## lsm12b Protein LSM12 homolog B in Danio rerio

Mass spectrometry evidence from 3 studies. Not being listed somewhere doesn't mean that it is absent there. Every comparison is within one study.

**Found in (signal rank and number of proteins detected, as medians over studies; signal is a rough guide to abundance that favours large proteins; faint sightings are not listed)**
• PAC2 cells  #3100 of 6400 (1 study)
• larval trunk  #3400 of 6800 (1 study)
• ventricle  #3100 of 5000 (1 study)

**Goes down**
• zebrafish PAC2 embryonic cell line cultured cells; day 28 (late stationary phase) vs day 4 (early exponential phase): 1.5x (n=3)